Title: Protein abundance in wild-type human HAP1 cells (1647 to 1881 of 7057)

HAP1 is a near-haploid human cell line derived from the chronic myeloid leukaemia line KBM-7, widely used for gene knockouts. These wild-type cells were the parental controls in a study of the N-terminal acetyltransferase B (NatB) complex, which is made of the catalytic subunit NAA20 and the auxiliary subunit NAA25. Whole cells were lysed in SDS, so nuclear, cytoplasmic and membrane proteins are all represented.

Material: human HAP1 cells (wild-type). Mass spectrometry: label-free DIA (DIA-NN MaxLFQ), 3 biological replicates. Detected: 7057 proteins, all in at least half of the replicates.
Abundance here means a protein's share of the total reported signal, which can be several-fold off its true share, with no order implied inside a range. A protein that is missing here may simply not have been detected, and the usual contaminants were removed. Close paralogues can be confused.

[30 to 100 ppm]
Gene,Protein
AARS2,"Alanine--tRNA ligase, mitochondrial"
ABHD10,"Palmitoyl-protein thioesterase ABHD10, mitochondrial"
ACADVL,"Very long-chain specific acyl-CoA dehydrogenase, mitochondrial"
ACSL1,Long-chain-fatty-acid--CoA ligase 1
ACTBL2,Beta-actin-like protein 2
ADD1,Alpha-adducin
AFDN,Afadin
AGA,N(4)-(beta-N-acetylglucosaminyl)-L-asparaginase
AGL,Glycogen debranching enzyme
AHCTF1,Protein ELYS
AKR1B1,Aldo-keto reductase family 1 member B1
AKR7A2,Aflatoxin B1 aldehyde reductase member 2
ALDOC,Fructose-bisphosphate aldolase C
ARL2,ADP-ribosylation factor-like protein 2
ARL3,ADP-ribosylation factor-like protein 3
ARL6IP6,ADP-ribosylation factor-like protein 6-interacting protein 6
ARMC1,Armadillo repeat-containing protein 1
ASAH1,Acid ceramidase
ATG3,Ubiquitin-like-conjugating enzyme ATG3
ATL2,Atlastin-2
ATR,Serine/threonine-protein kinase ATR
B3GAT3,Galactosylgalactosylxylosylprotein 3-beta-glucuronosyltransferase 3
BAZ1A,Bromodomain adjacent to zinc finger domain protein 1A
BAZ2A,Bromodomain adjacent to zinc finger domain protein 2A
BCAM,Basal cell adhesion molecule
BCCIP,BRCA2 and CDKN1A-interacting protein
BCL7C,B-cell CLL/lymphoma 7 protein family member C
CAPN1,Calpain-1 catalytic subunit
CCDC47,PAT complex subunit CCDC47
CCNK,Cyclin-K
CD59,CD59 glycoprotein
CDH6,Cadherin-6
CDK4,Cyclin-dependent kinase 4
CDV3,Protein CDV3 homolog
CHAMP1,Chromosome alignment-maintaining phosphoprotein 1
CHMP2A,Charged multivesicular body protein 2a
CLCC1,Chloride channel CLIC-like protein 1
CLPP,"ATP-dependent Clp protease proteolytic subunit, mitochondrial"
CMC2,COX assembly mitochondrial protein 2 homolog
CNOT1,CCR4-NOT transcription complex subunit 1
COPS4,COP9 signalosome complex subunit 4
COPS8,COP9 signalosome complex subunit 8
CPNE3,Copine-3
CPSF2,Cleavage and polyadenylation specificity factor subunit 2
CPT2,"Carnitine O-palmitoyltransferase 2, mitochondrial"
CRNKL1,Crooked neck-like protein 1
CSNK2A2,Casein kinase II subunit alpha'
DAG1,Dystroglycan 1
DCTN3,Dynactin subunit 3
DDX19A,ATP-dependent RNA helicase DDX19A
DDX51,ATP-dependent RNA helicase DDX51
DIS3,Exosome complex exonuclease RRP44
DNASE2,Deoxyribonuclease-2-alpha
DNM1L,Dynamin-1-like protein
DTD1,D-aminoacyl-tRNA deacylase 1
DTYMK,Thymidylate kinase
ECPAS,Proteasome adapter and scaffold protein ECM29
EDC4,Enhancer of mRNA-decapping protein 4
EFNB3,Ephrin-B3
EI24,Etoposide-induced protein 2.4 homolog
EIF1AX,"Eukaryotic translation initiation factor 1A, X-chromosomal"
ELMOD2,ELMO domain-containing protein 2
ELOVL1,Very long chain fatty acid elongase 1
ELOVL5,Very long chain fatty acid elongase 5
ENY2,Transcription and mRNA export factor ENY2
EPB41L3,Band 4.1-like protein 3
ERLIN1,Erlin-1
ETHE1,"Persulfide dioxygenase ETHE1, mitochondrial"
EXOSC4,Exosome complex component RRP41
EXOSC5,Exosome complex component RRP46
EXOSC7,Exosome complex component RRP42
EXOSC8,Exosome complex component RRP43
FAM98B,Protein FAM98B
FDXR,"NADPH:adrenodoxin oxidoreductase, mitochondrial"
FIS1,Mitochondrial fission 1 protein
FXR2,RNA-binding protein FXR2
GATAD2B,Transcriptional repressor p66-beta
GEMIN5,Gem-associated protein 5
GGH,Gamma-glutamyl hydrolase
GLA,Alpha-galactosidase A
GLYR1,Cytokine-like nuclear factor N-PAC
GNAI1,Guanine nucleotide-binding protein G(i) subunit alpha-1
GOLGA2,Golgin subfamily A member 2
GPC1,Glypican-1
GSK3B,Glycogen synthase kinase-3 beta
GTF3C1,General transcription factor 3C polypeptide 1
GTF3C4,General transcription factor 3C polypeptide 4
HIBADH,"3-hydroxyisobutyrate dehydrogenase, mitochondrial"
HIBCH,"3-hydroxyisobutyryl-CoA hydrolase, mitochondrial"
HINT2,Adenosine 5'-monophosphoramidase HINT2
HSPBP1,Hsp70-binding protein 1
HYPK,Huntingtin-interacting protein K
IDH3G,"Isocitrate dehydrogenase [NAD] subunit gamma, mitochondrial"
IGF2BP3,Insulin-like growth factor 2 mRNA-binding protein 3
IKBIP,Inhibitor of nuclear factor kappa-B kinase-interacting protein
ISYNA1,Inositol-3-phosphate synthase 1
ITPRID2,Protein ITPRID2
IVD,"Isovaleryl-CoA dehydrogenase, mitochondrial"
IWS1,Protein IWS1 homolog
JMJD6,Bifunctional arginine demethylase and lysyl-hydroxylase JMJD6
JPT1,Jupiter microtubule associated homolog 1
KCTD5,BTB/POZ domain-containing protein KCTD5
KIF23,Kinesin-like protein KIF23
KIF4A,Chromosome-associated kinesin KIF4A
KPNA6,Importin subunit alpha-7
KRR1,KRR1 small subunit processome component homolog
LARP4,La-related protein 4
LASP1,LIM and SH3 domain protein 1
LDAH,Lipid droplet-associated hydrolase
LEMD2,LEM domain-containing protein 2
LIN7C,Protein lin-7 homolog C
LLGL1,Lethal(2) giant larvae protein homolog 1
LLPH,Protein LLP homolog
MAGT1,Dolichyl-diphosphooligosaccharide--protein glycosyltransferase subunit MAGT1
MANF,Mesencephalic astrocyte-derived neurotrophic factor
MAT2B,Methionine adenosyltransferase 2 subunit beta
MBD3,Methyl-CpG-binding domain protein 3
MIDEAS,Mitotic deacetylase-associated SANT domain protein
MRM1,"rRNA methyltransferase 1, mitochondrial"
MRPL1,Large ribosomal subunit protein uL1m
MRPL16,Large ribosomal subunit protein uL16m
MRPL43,Large ribosomal subunit protein mL43
MRPL47,Large ribosomal subunit protein uL29m
MRPL49,Large ribosomal subunit protein mL49
MRPS14,Small ribosomal subunit protein uS14m
MRPS16,Small ribosomal subunit protein bS16m
MRPS6,Small ribosomal subunit protein bS6m
MSH2,DNA mismatch repair protein Msh2
MYADM,Myeloid-associated differentiation marker
NCBP1,Nuclear cap-binding protein subunit 1
NCKAP1,Nck-associated protein 1
NDUFA5,NADH dehydrogenase [ubiquinone] 1 alpha subcomplex subunit 5
NDUFB6,NADH dehydrogenase [ubiquinone] 1 beta subcomplex subunit 6
NDUFB9,NADH dehydrogenase [ubiquinone] 1 beta subcomplex subunit 9
NEDD8,Ubiquitin-like protein NEDD8
NMT2/NMT1,Glycylpeptide N-tetradecanoyltransferase 2
NOP10,H/ACA ribonucleoprotein complex subunit 3
NOP14,Nucleolar protein 14
NPTN,Neuroplastin
NQO1,NAD(P)H dehydrogenase [quinone] 1
NT5C2,Cytosolic purine 5'-nucleotidase
NT5DC2,5'-nucleotidase domain-containing protein 2
NTMT1,N-terminal Xaa-Pro-Lys N-methyltransferase 1
NUCB1,Nucleobindin-1
NUDT5,ADP-sugar pyrophosphatase
NUFIP2,FMR1-interacting protein NUFIP2
NUP214,Nuclear pore complex protein Nup214
NXF1,Nuclear RNA export factor 1
ORMDL2,ORM1-like protein 2
OXSR1,Serine/threonine-protein kinase OSR1
P4HA2,Prolyl 4-hydroxylase subunit alpha-2
PBRM1,Protein polybromo-1
PEPD,Xaa-Pro dipeptidase
PFDN6,Prefoldin subunit 6
PGLS,6-phosphogluconolactonase
PLIN3,Perilipin-3
POGLUT3,Protein O-glucosyltransferase 3
POLDIP3,Polymerase delta-interacting protein 3
POLE3,DNA polymerase epsilon subunit 3
POLR1C,DNA-directed RNA polymerases I and III subunit RPAC1
PPP1R7,Protein phosphatase 1 regulatory subunit 7
PQBP1,Polyglutamine-binding protein 1
PRPSAP2,Phosphoribosyl pyrophosphate synthase-associated protein 2
PSMD7,26S proteasome non-ATPase regulatory subunit 7
PSPH,Phosphoserine phosphatase
PTK7,Inactive tyrosine-protein kinase 7
PTPA,Serine/threonine-protein phosphatase 2A activator
PTPN2,Tyrosine-protein phosphatase non-receptor type 2
PVR,Poliovirus receptor
PYGL,"Glycogen phosphorylase, liver form"
RALA,Ras-related protein Ral-A
RCN3,Reticulocalbin-3
RCOR1,REST corepressor 1
RER1,Protein RER1
RFC3,Replication factor C subunit 3
RP2,Protein XRP2
RPL37A,Large ribosomal subunit protein eL43
RRP8,Ribosomal RNA-processing protein 8
SARS1,"Serine--tRNA ligase, cytoplasmic"
SCD,Stearoyl-CoA desaturase
SCRN1,Secernin-1
SDF2L1,Stromal cell-derived factor 2-like protein 1
SEC13,Protein SEC13 homolog
SEPTIN11,Septin-11
SEPTIN8,Septin-8
SH3GL1,Endophilin-A2
SKIC8,Superkiller complex protein 8
SLC16A1,Monocarboxylate transporter 1
SLC25A15,Mitochondrial ornithine transporter 1
SLC29A1,Equilibrative nucleoside transporter 1
SMARCD1,SWI/SNF-related matrix-associated actin-dependent regulator of chromatin subfamily D member 1
SMCHD1,Structural maintenance of chromosomes flexible hinge domain-containing protein 1
SMNDC1,Survival of motor neuron-related-splicing factor 30
SNW1,SNW domain-containing protein 1
SPECC1L,Cytospin-A
SRI,Sorcin
STAG2,Cohesin subunit SA-2
STOM,Stomatin
STRBP,Spermatid perinuclear RNA-binding protein
SUPT4H1,Transcription elongation factor SPT4
SUPT5H,Transcription elongation factor SPT5
SUPV3L1,"ATP-dependent RNA helicase SUPV3L1, mitochondrial"
SYNGR1,Synaptogyrin-1
TBL2,Transducin beta-like protein 2
TFB2M,"Dimethyladenosine transferase 2, mitochondrial"
THOC1,THO complex subunit 1
THOC2,THO complex subunit 2
TIA1,Cytotoxic granule associated RNA binding protein TIA1
TIMM17A,Mitochondrial import inner membrane translocase subunit Tim17-A
TIMM17B,Mitochondrial import inner membrane translocase subunit Tim17-B
TJP1,Tight junction protein 1
TMTC3,Protein O-mannosyl-transferase TMTC3
TPP2,Tripeptidyl-peptidase 2
TPX2,Targeting protein for Xklp2
TRIP13,Pachytene checkpoint protein 2 homolog
TRPS1,Zinc finger transcription factor Trps1
TSN,Translin
TXNDC11,Thioredoxin domain-containing protein 11
UBA2,SUMO-activating enzyme subunit 2
UBAP2L,Ubiquitin-associated protein 2-like
UBE2E1,Ubiquitin-conjugating enzyme E2 E1
UBE2V2,Ubiquitin-conjugating enzyme E2 variant 2
UBL5,Ubiquitin-like protein 5
UMPS,Uridine 5'-monophosphate synthase
UQCRB,Cytochrome b-c1 complex subunit 7
UTP20,Small subunit processome component 20 homolog
VPS4A,Vacuolar protein sorting-associated protein 4A
VTI1B,Vesicle transport through interaction with t-SNAREs homolog 1B
WDR46,WD repeat-containing protein 46
WDR89,WD repeat-containing protein 89
XAB2,Pre-mRNA-splicing factor SYF1
YIPF3,Protein YIPF3
ZNF512,Zinc finger protein 512
ZNF622,Cytoplasmic 60S subunit biogenesis factor ZNF622
ZYX,Zyxin